== KYAT3 Kynurenine--oxoglutarate transaminase 3 in Sus scrofa ==

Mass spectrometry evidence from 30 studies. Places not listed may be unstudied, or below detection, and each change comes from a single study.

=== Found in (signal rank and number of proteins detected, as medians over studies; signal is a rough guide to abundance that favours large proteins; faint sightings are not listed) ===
• kidney | no. 200 of 3300 (1 study)
• heart | no. 270 of 2400 (1 study)
• pancreas | no. 510 of 6500 (2 studies, 450 to 570)
• left atrium | no. 480 of 5200 (1 study)
• pituitary gland | no. 540 of 6400 (1 study)
• caudate nucleus | no. 530 of 5100 (1 study)
• left ventricle | no. 560 of 5000 (1 study)
• right ventricle | no. 580 of 5000 (1 study)
• right atrium | no. 600 of 5200 (1 study)
• heart left ventricle | no. 430 of 2400 (2 studies, 410 to 460)
• liver | no. 590 of 3700 (2 studies, 570 to 610)
• skeletal muscle | no. 420 of 1900 (2 studies, 390 to 460)
• anterior pituitary cells | no. 790 of 6400 (1 study)
• cerebral cortex | no. 680 of 4600 (1 study)
• heart | no. 470 of 1400 (1 study)
• longissimus dorsi muscle | no. 1000 of 5100 (1 study)
• endometrium | no. 1100 of 5100 (1 study)
• artery | no. 710 of 2100 (1 study)
• lung | no. 1000 of 4200 (2 studies, 970 to 1100)
• airway leukocytes | no. 820 of 2400 (1 study)
• granulosa cells | no. 1100 of 3700 (2 studies)
• lung | no. 1300 of 4600 (1 study)
• peripheral blood mononuclear cells | no. 1000 of 2800 (1 study)
• breast | no. 940 of 2200 (1 study)
• pancreatic ductal organoids | no. 1900 of 8300 (1 study)
• glomerulus | no. 780 of 1400 (1 study)
• vocal fold | no. 840 of 1600 (1 study)
• lung lower lobe | no. 1300 of 3200 (1 study)
• lung upper lobe | no. 1200 of 2900 (1 study)
• jejunum | no. 1600 of 3500 (1 study)
• duodenum | no. 1800 of 3500 (1 study)
• distal colon | no. 1900 of 3200 (1 study)
• stomach pylorus | no. 1900 of 3000 (1 study)

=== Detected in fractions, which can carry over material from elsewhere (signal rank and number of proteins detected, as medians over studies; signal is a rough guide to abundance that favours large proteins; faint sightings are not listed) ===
• kidney, cytosol | no. 110 of 1600 (1 study)
• liver, cytosol | no. 350 of 1300 (1 study)

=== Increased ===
• 240 days vs 60 days of age, in backfat of Ningxiang barrow pigs: 1.3× (n=3)
• 6 months vs 0 months old, large-body Lijiang pigs, in longissimus dorsi muscle of large-body Lijiang pigs: 2.5× (n=3)
• 6 months vs 0 months old, small-body Lijiang pigs, in longissimus dorsi muscle of small-body Lijiang pigs: 1.8× (n=3)

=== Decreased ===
• Duchenne muscular dystrophy model (DMD exon 52 deletion) vs wild type, in skeletal muscle (tibialis cranialis) of 3.5-month-old pigs: 2.5× (n=3)